hsdS, Type I restriction enzyme EcoKI specificity subunit in Escherichia coli [P05719]

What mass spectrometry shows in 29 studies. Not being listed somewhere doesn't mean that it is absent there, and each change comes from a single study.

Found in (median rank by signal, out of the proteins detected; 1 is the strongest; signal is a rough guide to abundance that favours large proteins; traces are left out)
• cultured cells (Escherichia coli with Escherichia virus T7)  no. 760 of 2700 (1 study)
• cultured cells  no. 980 of 2100 (23 studies, middle half 810 to 1300)
• biofilm  no. 1300 of 2400 (1 study)

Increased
• periplasmic hGH production (Hbp signal peptide) vs empty vector — Escherichia coli W3110 Δrha cells carrying a rhamnose-inducible expression vector, grown in LB — quantified only in Hbp-hGH (n=3)
• 90 min outgrowth vs stationary phase (0 min) — Escherichia coli K-12 cells growing in LB — 7.3× (n=2)
• hfq deletion vs wild type — Escherichia coli K-12 MG1655 cells grown in Gutnick minimal medium and nitrogen-starved for 24 h — 2.9× (n=3)
• 5x rnpA49 amplification vs rnpA49 parent, both at 30 C — Escherichia coli K-12 MG1655 cultures — 1.3× (n=2)
• 5x rnpA49 amplification vs rnpA49 parent, both at 40 C — Escherichia coli K-12 MG1655 cultures — 1.8× (n=2)

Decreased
• L31 deletion vs wild type — Escherichia coli K-12 MG1655 cells — 1.9× (n=3)
• editing-deficient IleRS vs wild-type IleRS, both with clpB deletion and norvaline added — Escherichia coli K-12 cells — 1.9× (n=4)
• valine added vs no addition, editing-deficient IleRS with clpB deletion — Escherichia coli K-12 cells — 1.6× (n=4)
• norvaline added vs no addition, editing-deficient IleRS with clpB deletion — Escherichia coli K-12 cells — 2.1× (n=4)
• valine added vs no addition, editing-deficient IleRS — Escherichia coli K-12 cells — 1.6× (n=4)
• norvaline added vs no addition, editing-deficient IleRS — Escherichia coli K-12 cells — 2.2× (n=4)
• Resc4 expression vs natural metC expression — soluble fraction of E. coli delta metC cells grown in minimal medium to stationary phase — 1.6× (n=3)